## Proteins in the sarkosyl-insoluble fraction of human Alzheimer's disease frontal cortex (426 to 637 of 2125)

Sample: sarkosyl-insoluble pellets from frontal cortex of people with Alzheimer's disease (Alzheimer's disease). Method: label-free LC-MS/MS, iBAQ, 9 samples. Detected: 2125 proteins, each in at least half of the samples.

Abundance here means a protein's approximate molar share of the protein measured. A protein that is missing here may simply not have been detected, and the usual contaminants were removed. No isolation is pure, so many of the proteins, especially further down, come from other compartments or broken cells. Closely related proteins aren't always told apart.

| Gene | Accession | Protein name | Share (ppm) | Detected in | Usual location |
| --- | --- | --- | --- | --- | --- |
| PALM | O75781 | Paralemmin-1 | 57 | 9/9 | cell membrane and cell projection |
| SYT1 | P21579 | Synaptotagmin-1 | 56 | 9/9 | cytoplasmic vesicle and secretory vesicle membrane |
| ELOC | Q15369 | Elongin-C | 56 | 8/9 | nucleus |
| RPL18A | Q02543 | Large ribosomal subunit protein eL20 | 56 | 9/9 | cytoplasm |
| ACO2 | Q99798 | Aconitate hydratase, mitochondrial | 56 | 9/9 | mitochondrion |
| ADAP1 | O75689 | Arf-GAP with dual PH domain-containing protein 1 | 56 | 9/9 | nucleus and cytoplasm |
| MBNL1 | Q9NR56 | Muscleblind-like protein 1 | 56 | 8/9 | nucleus and cytoplasm |
| PMVK | Q15126 | Phosphomevalonate kinase | 56 | 7/9 | cytoplasm and cytosol |
| BLVRB | P30043 | Flavin reductase (NADPH) | 55 | 9/9 | cytoplasm |
| SYNCRIP | O60506 | Heterogeneous nuclear ribonucleoprotein Q | 55 | 9/9 | cytoplasm and microsome |
| VTA1 | Q9NP79 | Vacuolar protein sorting-associated protein VTA1 homolog | 55 | 8/9 | cytoplasm and endosome membrane |
| LIN7A | O14910 | Protein lin-7 homolog A | 55 | 7/9 | cell membrane and basolateral cell membrane |
| ATIC | P31939 | Bifunctional purine biosynthesis protein ATIC | 55 | 9/9 | cytoplasm and cytosol |
| HNRNPUL1 | Q9BUJ2 | Heterogeneous nuclear ribonucleoprotein U-like protein 1 | 55 | 8/9 | nucleus |
| MYL11 | Q96A32 | Myosin regulatory light chain 11 | 54 | 8/9 |  |
| CPNE6 | O95741 | Copine-6 | 54 | 9/9 | cytoplasm and cell membrane |
| CNTN1 | Q12860 | Contactin-1 | 54 | 9/9 | cell membrane |
| COX6B1 | P14854 | Cytochrome c oxidase subunit 6B1 | 53 | 8/9 | mitochondrion |
| NUDT4 | Q9NZJ9 | Diphosphoinositol polyphosphate phosphohydrolase 2 | 53 | 7/9 | cytoplasm |
| DDX5 | P17844 | Probable ATP-dependent RNA helicase DDX5 | 53 | 8/9 | nucleus and nucleolus |
| RPL35A | P18077 | Large ribosomal subunit protein eL33 | 53 | 8/9 | cytoplasm |
| HNRNPLL | Q8WVV9 | Heterogeneous nuclear ribonucleoprotein L-like | 53 | 8/9 |  |
| SNX27 | Q96L92 | Sorting nexin-27 | 53 | 7/9 | early endosome membrane and cytoplasm |
| OGDH | Q02218 | 2-oxoglutarate dehydrogenase complex component E1 | 52 | 9/9 | mitochondrion and nucleus |
| CSTB | P04080 | Cystatin-B | 52 | 9/9 | cytoplasm and nucleus |
| HINT1 | P49773 | Adenosine 5'-monophosphoramidase HINT1 | 52 | 8/9 | cytoplasm and nucleus |
| PMP2 | P02689 | Myelin P2 protein | 52 | 9/9 | cytoplasm |
| HK1 | P19367 | Hexokinase-1 | 51 | 9/9 | mitochondrion and cytoplasm |
| STAT1 | P42224 | Signal transducer and activator of transcription 1-alpha/beta | 51 | 9/9 | cytoplasm and nucleus |
| PTK2B | Q14289 | Protein-tyrosine kinase 2-beta | 51 | 7/9 | cytoplasm and perinuclear region |
| SMAP2 | Q8WU79 | Stromal membrane-associated protein 2 | 51 | 8/9 | cytoplasm |
| ALDH7A1 | P49419 | Alpha-aminoadipic semialdehyde dehydrogenase | 51 | 9/9 | cytoplasm and cytosol |
| CD59 | P13987 | CD59 glycoprotein | 51 | 9/9 | cell membrane and secreted |
| MOBP | Q13875 | Myelin-associated oligodendrocyte basic protein | 51 | 6/9 | cytoplasm and perinuclear region |
| RNH1 | P13489 | Ribonuclease inhibitor | 50 | 9/9 | cytoplasm and nucleus |
| CIRBP | Q14011 | Cold-inducible RNA-binding protein | 49 | 8/9 | nucleus and nucleoplasm |
| GABRB2 | P47870 | Gamma-aminobutyric acid receptor subunit beta-2 | 49 | 9/9 | postsynaptic cell membrane and cell membrane |
| SNCG | O76070 | Gamma-synuclein | 49 | 9/9 | cytoplasm and perinuclear region |
| NOVA2 | Q9UNW9 | RNA-binding protein Nova-2 | 48 | 8/9 | nucleus |
| VCP | P55072 | Transitional endoplasmic reticulum ATPase | 48 | 9/9 | cytoplasm and cytosol |
| VSNL1 | P62760 | Visinin-like protein 1 | 48 | 9/9 |  |
| ELAVL3 | Q14576 | ELAV-like protein 3 | 48 | 8/9 |  |
| STK39 | Q9UEW8 | STE20/SPS1-related proline-alanine-rich protein kinase | 48 | 9/9 | cytoplasm and nucleus |
| SLC25A6 | P12236 | ADP/ATP translocase 3 | 48 | 9/9 | mitochondrion and membrane |
| MAP2K2 | P36507 | Dual specificity mitogen-activated protein kinase kinase 2 | 47 | 8/9 | cytoplasm and membrane |
| ADD1 | P35611 | Alpha-adducin | 47 | 9/9 | cytoplasm and cytoskeleton |
| DPYSL4 | O14531 | Dihydropyrimidinase-related protein 4 | 47 | 9/9 | cytoplasm |
| DPYSL3 | Q14195 | Dihydropyrimidinase-related protein 3 | 47 | 9/9 | cytoplasm and cell projection |
| SRCIN1 | Q9C0H9 | SRC kinase signaling inhibitor 1 | 47 | 9/9 | cytoplasm and cytoskeleton |
| WDR13 | Q9H1Z4 | WD repeat-containing protein 13 | 47 | 8/9 | nucleus |
| RAB5C | P51148 | Ras-related protein Rab-5C | 47 | 9/9 | cell membrane and early endosome membrane |
| LGALS9/LGALS9C/LGALS9B | O00182 | Galectin-9 | 47 | 8/9 | cytoplasm and nucleus |
| SUGT1 | Q9Y2Z0 | Protein SGT1 homolog | 47 | 9/9 | cytoplasm and nucleus |
| FXR1 | P51114 | RNA-binding protein FXR1 | 47 | 8/9 | cytoplasm and cytoplasmic ribonucleoprotein granule |
| CFL2 | Q9Y281 | Cofilin-2 | 47 | 8/9 | nucleus and cytoplasm |
| FABP5 | Q01469 | Fatty acid-binding protein 5 | 47 | 9/9 | cytoplasm and nucleus |
| HSPA2 | P54652 | Heat shock-related 70 kDa protein 2 | 46 | 9/9 | cytoplasm and cytoskeleton |
| CTSD | P07339 | Cathepsin D | 46 | 9/9 | lysosome and melanosome |
| SALL2/SALL1/SALL3 | Q9Y467 | Sal-like protein 2 | 46 | 5/9 | nucleus |
| SEC23A | Q15436 | Protein transport protein Sec23A | 46 | 9/9 | cytoplasmic vesicle and copii-coated vesicle membrane |
| STX1A | Q16623 | Syntaxin-1A | 46 | 9/9 | cytoplasmic vesicle and secretory vesicle |
| RNPS1 | Q15287 | RNA-binding protein with serine-rich domain 1 | 46 | 7/9 | nucleus and cytoplasm |
| AGFG1 | P52594 | Arf-GAP domain and FG repeat-containing protein 1 | 46 | 8/9 | nucleus and cytoplasmic vesicle |
| GNL1 | P36915 | Guanine nucleotide-binding protein-like 1 | 46 | 8/9 |  |
| KBTBD11 | O94819 | Kelch repeat and BTB domain-containing protein 11 | 45 | 8/9 |  |
| TAGLN3 | Q9UI15 | Transgelin-3 | 45 | 9/9 |  |
| DYNLRB1/DYNLRB2 | Q9NP97 | Dynein light chain roadblock-type 1 | 45 | 8/9 | cytoplasm and cytoskeleton |
| RPH3A | Q9Y2J0 | Rabphilin-3A | 45 | 7/9 | cytoplasmic vesicle and secretory vesicle |
| PACS1 | Q6VY07 | Phosphofurin acidic cluster sorting protein 1 | 45 | 8/9 | Golgi |
| HSD17B4 | P51659 | Peroxisomal multifunctional enzyme type 2 | 45 | 9/9 | peroxisome |
| U2AF1 | Q01081 | Splicing factor U2AF 35 kDa subunit | 45 | 8/9 | nucleus |
| WIPI2 | Q9Y4P8 | WD repeat domain phosphoinositide-interacting protein 2 | 45 | 8/9 | preautophagosomal structure membrane |
| LUC7L2 | Q9Y383 | Putative RNA-binding protein Luc7-like 2 | 45 | 8/9 | nucleus and nucleoplasm |
| ANKFY1 | Q9P2R3 | Rabankyrin-5 | 44 | 8/9 | cytoplasm and endosome membrane |
| SCP2 | P22307 | Sterol carrier protein 2 | 44 | 8/9 | peroxisome and cytoplasm |
| AHSA1 | O95433 | Activator of 90 kDa heat shock protein ATPase homolog 1 | 44 | 8/9 | cytoplasm and cytosol |
| FARSA | Q9Y285 | Phenylalanine--tRNA ligase alpha subunit | 44 | 8/9 | cytoplasm |
| RAB35 | Q15286 | Ras-related protein Rab-35 | 44 | 9/9 | cell membrane and membrane |
| PFKM | P08237 | ATP-dependent 6-phosphofructokinase, muscle type | 44 | 9/9 | cytoplasm |
| ADD3 | Q9UEY8 | Gamma-adducin | 44 | 9/9 | cytoplasm and cytoskeleton |
| RPA1 | P27694 | Replication protein A 70 kDa DNA-binding subunit | 44 | 8/9 | nucleus and pml body |
| MYL1 | P05976 | Myosin light chain 1/3, skeletal muscle isoform | 44 | 9/9 |  |
| NCAM1 | P13591 | Neural cell adhesion molecule 1 | 44 | 9/9 | cell membrane and secreted |
| PRKRA | O75569 | Interferon-inducible double-stranded RNA-dependent protein kinase activator A | 43 | 7/9 | cytoplasm and perinuclear region |
| GNG7 | O60262 | Guanine nucleotide-binding protein G(I)/G(S)/G(O) subunit gamma-7 | 43 | 9/9 | cell membrane |
| DCLK2 | Q8N568 | Serine/threonine-protein kinase DCLK2 | 43 | 9/9 | cytoplasm and cytoskeleton |
| MTPN | P58546 | Myotrophin | 43 | 8/9 | cytoplasm and nucleus |
| DYNLT3 | P51808 | Dynein light chain Tctex-type 3 | 43 | 5/9 | nucleus and cytoplasm |
| ARF6 | P62330 | ADP-ribosylation factor 6 | 43 | 7/9 | cytoplasm and cytosol |
| ARF4 | P18085 | ADP-ribosylation factor 4 | 42 | 8/9 | Golgi and membrane |
| FARP1 | Q9Y4F1 | FERM, ARHGEF and pleckstrin domain-containing protein 1 | 42 | 9/9 | cell membrane and synapse |
| DLD | P09622 | Dihydrolipoyl dehydrogenase, mitochondrial | 42 | 9/9 | mitochondrion and nucleus |
| AP2A1 | O95782 | AP-2 complex subunit alpha-1 | 42 | 9/9 | cell membrane and membrane |
| BOLA2 | Q9H3K6 | BolA-like protein 2 | 42 | 7/9 | cytoplasm and nucleus |
| LLGL1 | Q15334 | Lethal(2) giant larvae protein homolog 1 | 42 | 9/9 | early endosome membrane and Golgi |
| CDC42BPB | Q9Y5S2 | Serine/threonine-protein kinase MRCK beta | 42 | 9/9 | cytoplasm and cell membrane |
| CDK18 | Q07002 | Cyclin-dependent kinase 18 | 42 | 8/9 |  |
| CLIC4 | Q9Y696 | Chloride intracellular channel protein 4 | 42 | 6/9 | cytoplasm and cytoskeleton |
| PSAP | P07602 | Prosaposin | 42 | 9/9 | lysosome and secreted |
| MYL6 | P60660 | Myosin light polypeptide 6 | 42 | 9/9 |  |
| PDHB | P11177 | Pyruvate dehydrogenase E1 component subunit beta, mitochondrial | 42 | 9/9 | mitochondrion |
| FAM171A1 | Q5VUB5 | Protein FAM171A1 | 42 | 9/9 | cell membrane |
| CADPS | Q9ULU8 | Calcium-dependent secretion activator 1 | 42 | 8/9 | synapse and cytoplasmic vesicle |
| FBXO41 | Q8TF61 | F-box only protein 41 | 42 | 9/9 |  |
| ATP2A2 | P16615 | Sarcoplasmic/endoplasmic reticulum calcium ATPase 2 | 42 | 9/9 | endoplasmic reticulum and sarcoplasmic reticulum membrane |
| NCDN | Q9UBB6 | Neurochondrin | 41 | 9/9 | cytoplasm and cytosol |
| SEPTIN3 | Q9UH03 | Neuronal-specific septin-3 | 41 | 9/9 | cytoplasm and cytoskeleton |
| MOG | Q16653 | Myelin-oligodendrocyte glycoprotein | 41 | 9/9 | cell membrane |
| CAP1 | Q01518 | Adenylyl cyclase-associated protein 1 | 41 | 9/9 | cell membrane |
| ATP2B2 | Q01814 | Plasma membrane calcium-transporting ATPase 2 | 41 | 9/9 | cell membrane and synapse |
| DNAJB2 | P25686 | DnaJ homolog subfamily B member 2 | 41 | 8/9 | cytoplasm and nucleus |
| DGKB | Q9Y6T7 | Diacylglycerol kinase beta | 41 | 8/9 | postsynaptic cell membrane and cell membrane |
| CMAS | Q8NFW8 | N-acylneuraminate cytidylyltransferase | 40 | 6/9 | nucleus |
| AKR1A1 | P14550 | Aldo-keto reductase family 1 member A1 | 40 | 9/9 | cytoplasm and cytosol |
| RTCA | O00442 | RNA 3'-terminal phosphate cyclase | 40 | 8/9 | nucleus and nucleoplasm |
| TTLL12 | Q14166 | Tubulin--tyrosine ligase-like protein 12 | 40 | 8/9 | cytoplasm and midbody |
| DNAJC6 | O75061 | Auxilin | 40 | 9/9 | cytoplasmic vesicle and clathrin-coated vesicle |
| RDH11 | Q8TC12 | Retinol dehydrogenase 11 | 40 | 9/9 | endoplasmic reticulum |
| KRAS | P01116 | GTPase KRas | 40 | 9/9 | cell membrane and endomembrane system |
| DPYSL5 | Q9BPU6 | Dihydropyrimidinase-related protein 5 | 40 | 9/9 | cytoplasm |
| CRKL | P46109 | Crk-like protein | 40 | 9/9 |  |
| RPL27A | P46776 | Large ribosomal subunit protein uL15 | 40 | 9/9 | cytoplasm |
| FABP3 | P05413 | Fatty acid-binding protein, heart | 39 | 9/9 | cytoplasm |
| KIAA0513 | O60268 | Uncharacterized protein KIAA0513 | 39 | 8/9 | cytoplasm |
| CBR3 | O75828 | Carbonyl reductase [NADPH] 3 | 39 | 9/9 | cytoplasm |
| CAMK4 | Q16566 | Calcium/calmodulin-dependent protein kinase type IV | 39 | 8/9 | cytoplasm and nucleus |
| HSP90AB4P | Q58FF6 | Putative heat shock protein HSP 90-beta 4 | 39 | 9/9 | cytoplasm |
| MYH1 | P12882 | Myosin-1 | 39 | 9/9 | cytoplasm and myofibril |
| RTN4 | Q9NQC3 | Reticulon-4 | 39 | 9/9 | endoplasmic reticulum and cell membrane |
| PHACTR1 | Q9C0D0 | Phosphatase and actin regulator 1 | 39 | 8/9 | cytoplasm and synapse |
| ARHGEF7 | Q14155 | Rho guanine nucleotide exchange factor 7 | 39 | 7/9 | cell junction and focal adhesion |
| SNTA1 | Q13424 | Alpha-1-syntrophin | 39 | 9/9 | cell membrane and sarcolemma |
| PGRMC1 | O00264 | Membrane-associated progesterone receptor component 1 | 39 | 6/9 | microsome membrane and smooth endoplasmic reticulum membrane |
| NAP1L1 | P55209 | Nucleosome assembly protein 1-like 1 | 39 | 8/9 | nucleus and melanosome |
| BIN1 | O00499 | Myc box-dependent-interacting protein 1 | 38 | 9/9 | nucleus and cytoplasm |
| ZNF365 | Q70YC5 | Protein ZNF365 | 38 | 9/9 | cytoplasm and cytoskeleton |
| HACD3 | Q9P035 | Very-long-chain (3R)-3-hydroxyacyl-CoA dehydratase 3 | 38 | 8/9 | endoplasmic reticulum |
| ATP6V1B2 | P21281 | V-type proton ATPase subunit B, brain isoform | 38 | 9/9 | apical cell membrane and melanosome |
| AP3D1 | O14617 | AP-3 complex subunit delta-1 | 38 | 9/9 | cytoplasm and Golgi |
| TRIM3 | O75382 | Tripartite motif-containing protein 3 | 38 | 8/9 | cytoplasm and early endosome |
| RNF126 | Q9BV68 | E3 ubiquitin-protein ligase RNF126 | 38 | 7/9 | cytoplasm and nucleus |
| SYP | P08247 | Synaptophysin | 38 | 9/9 | cytoplasmic vesicle and secretory vesicle |
| ZCCHC10 | Q8TBK6 | Zinc finger CCHC domain-containing protein 10 | 38 | 7/9 |  |
| MYADM | Q96S97 | Myeloid-associated differentiation marker | 38 | 8/9 | membrane |
| PCCB | P05166 | Propionyl-CoA carboxylase beta chain, mitochondrial | 37 | 9/9 | mitochondrion |
| ANXA1 | P04083 | Annexin A1 | 37 | 9/9 | nucleus and cytoplasm |
| QKI | Q96PU8 | KH domain-containing RNA-binding protein QKI | 37 | 9/9 | nucleus and cytoplasm |
| TXN | P10599 | Thioredoxin | 37 | 9/9 | nucleus and cytoplasm |
| SDCBP | O00560 | Syntenin-1 | 37 | 9/9 | cell junction and focal adhesion |
| DDT/DDTL | P30046 | D-dopachrome decarboxylase | 37 | 9/9 | cytoplasm |
| PNN | Q9H307 | Pinin | 37 | 8/9 | nucleus and cell junction |
| CCDC93 | Q567U6 | Coiled-coil domain-containing protein 93 | 37 | 8/9 | early endosome |
| GATD3 | P0DPI2 | Glutamine amidotransferase-like class 1 domain-containing protein 3, mitochondrial | 37 | 8/9 | mitochondrion |
| C3 | P01024 | Complement C3 | 37 | 9/9 | secreted and cell surface |
| MAPK3 | P27361 | Mitogen-activated protein kinase 3 | 37 | 9/9 | cytoplasm and nucleus |
| LASP1 | Q14847 | LIM and SH3 domain protein 1 | 37 | 9/9 | cytoplasm and cell cortex |
| AARSD1 | Q9BTE6 | Alanyl-tRNA editing protein Aarsd1 | 37 | 7/9 | cytoplasm |
| MTHFD1 | P11586 | C-1-tetrahydrofolate synthase, cytoplasmic | 37 | 8/9 | cytoplasm |
| VPS29 | Q9UBQ0 | Vacuolar protein sorting-associated protein 29 | 37 | 8/9 | cytoplasm and membrane |
| BCAN | Q96GW7 | Brevican core protein | 36 | 9/9 | secreted and extracellular space |
| DAZAP1 | Q96EP5 | DAZ-associated protein 1 | 36 | 9/9 | cytoplasm and nucleus |
| ALDH6A1 | Q02252 | Methylmalonate-semialdehyde/malonate-semialdehyde dehydrogenase [acylating], mitochondrial | 36 | 9/9 | mitochondrion |
| CASKIN1 | Q8WXD9 | Caskin-1 | 36 | 8/9 | cytoplasm |
| PDE1B | Q01064 | Dual specificity calcium/calmodulin-dependent 3',5'-cyclic nucleotide phosphodiesterase 1B | 36 | 8/9 | cytoplasm and cytosol |
| RHEB | Q15382 | GTP-binding protein Rheb | 36 | 7/9 | endomembrane system and lysosome |
| TGM2 | P21980 | Protein-glutamine gamma-glutamyltransferase 2 | 36 | 8/9 | cytoplasm and cytosol |
| UBE2N/UBE2NL | P61088 | Ubiquitin-conjugating enzyme E2 N | 36 | 9/9 | nucleus and cytoplasm |
| AGAP2 | Q99490 | Arf-GAP with GTPase, ANK repeat and PH domain-containing protein 2 | 36 | 8/9 | cytoplasm and nucleus |
| AAK1 | Q2M2I8 | AP2-associated protein kinase 1 | 35 | 7/9 | cell membrane and membrane |
| ESYT1 | Q9BSJ8 | Extended synaptotagmin-1 | 35 | 8/9 | endoplasmic reticulum and cell membrane |
| TXNL1 | O43396 | Thioredoxin-like protein 1 | 35 | 9/9 | cytoplasm and nucleus |
| TPPP3 | Q9BW30 | Tubulin polymerization-promoting protein family member 3 | 35 | 9/9 | cytoplasm and cytoskeleton |
| RPL32 | P62910 | Large ribosomal subunit protein eL32 | 35 | 9/9 | cytoplasm |
| HSPA4L | O95757 | Heat shock 70 kDa protein 4L | 35 | 9/9 | cytoplasm and nucleus |
| PABPN1 | Q86U42 | Polyadenylate-binding protein 2 | 35 | 8/9 | nucleus and cytoplasm |
| PDHA1 | P08559 | Pyruvate dehydrogenase E1 component subunit alpha, somatic form, mitochondrial | 35 | 9/9 | mitochondrion |
| FBLL1 | A6NHQ2 | RNA 2'-O-methyltransferase FBLL1 | 35 | 8/9 | nucleus and nucleolus |
| GOT2 | P00505 | Aspartate aminotransferase, mitochondrial | 35 | 9/9 | mitochondrion and cell membrane |
| BCR | P11274 | Breakpoint cluster region protein | 35 | 9/9 | postsynaptic density and cell projection |
| OPTN | Q96CV9 | Optineurin | 35 | 7/9 | cytoplasm and perinuclear region |
| KIF2A | O00139 | Kinesin-like protein KIF2A | 35 | 8/9 | cytoplasm and cytoskeleton |
| UPF1 | Q92900 | Regulator of nonsense transcripts 1 | 35 | 8/9 | cytoplasm and p-body |
| TWF2 | Q6IBS0 | Twinfilin-2 | 35 | 8/9 | cytoplasm and cytoskeleton |
| ACYP2 | P14621 | Acylphosphatase-2 | 35 | 9/9 |  |
| GNG3 | P63215 | Guanine nucleotide-binding protein G(I)/G(S)/G(O) subunit gamma-3 | 35 | 7/9 | cell membrane |
| ATP1A1 | P05023 | Sodium/potassium-transporting ATPase subunit alpha-1 | 35 | 9/9 | cell membrane and basolateral cell membrane |
| MSN | P26038 | Moesin | 35 | 9/9 | cell membrane and cytoplasm |
| AP3M2 | P53677 | AP-3 complex subunit mu-2 | 35 | 9/9 | Golgi and cytoplasmic vesicle membrane |
| PADI2 | Q9Y2J8 | Protein-arginine deiminase type-2 | 35 | 9/9 | cytoplasm |
| CORO7 | P57737 | Coronin-7 | 34 | 8/9 | Golgi and cytoplasmic vesicle |
| TOLLIP | Q9H0E2 | Toll-interacting protein | 34 | 9/9 | cytoplasm and endosome |
| ARPC1A | Q92747 | Actin-related protein 2/3 complex subunit 1A | 34 | 8/9 | cytoplasm and cytoskeleton |
| HBD | P02042 | Hemoglobin subunit delta | 34 | 9/9 |  |
| CELF4 | Q9BZC1 | CUGBP Elav-like family member 4 | 34 | 8/9 | nucleus and cytoplasm |
| IGHG2 | P01859 | Immunoglobulin heavy constant gamma 2 | 34 | 7/9 | secreted and cell membrane |
| RAB2A | P61019 | Ras-related protein Rab-2A | 34 | 9/9 | endoplasmic reticulum and melanosome |
| SIRT2 | Q8IXJ6 | NAD-dependent protein deacetylase sirtuin-2 | 34 | 9/9 | nucleus and cytoplasm |
| PSPC1 | Q8WXF1 | Paraspeckle component 1 | 34 | 8/9 | nucleus and nucleolus |
| GPM6A | P51674 | Neuronal membrane glycoprotein M6-a | 34 | 7/9 | cell membrane and cell projection |
| IDH3G | P51553 | Isocitrate dehydrogenase [NAD] subunit gamma, mitochondrial | 34 | 9/9 | mitochondrion |
| GTF2I | P78347 | General transcription factor II-I | 34 | 9/9 | cytoplasm and nucleus |
| DBNL | Q9UJU6 | Drebrin-like protein | 33 | 7/9 | cytoplasm and cytoskeleton |
| HDLBP | Q00341 | Vigilin | 33 | 8/9 | cytoplasm and nucleus |
| RAB14 | P61106 | Ras-related protein Rab-14 | 33 | 9/9 | recycling endosome and early endosome membrane |
| RPL19 | P84098 | Large ribosomal subunit protein eL19 | 33 | 8/9 | cytoplasm |
| AP2S1 | P53680 | AP-2 complex subunit sigma | 33 | 9/9 | cell membrane and membrane |
| ESD | P10768 | S-formylglutathione hydrolase | 33 | 9/9 | cytoplasm and cytoplasmic vesicle |
| PLEKHA1 | Q9HB21 | Pleckstrin homology domain-containing family A member 1 | 33 | 8/9 | cytoplasm and cell membrane |
| WDR7 | Q9Y4E6 | WD repeat-containing protein 7 | 33 | 8/9 |  |
| ARL3 | P36405 | ADP-ribosylation factor-like protein 3 | 33 | 8/9 | Golgi and cytoplasm |
| PACSIN1 | Q9BY11 | Protein kinase C and casein kinase substrate in neurons protein 1 | 33 | 8/9 | cytoplasm and cell projection |
| TRA2B | P62995 | Transformer-2 protein homolog beta | 33 | 9/9 | nucleus |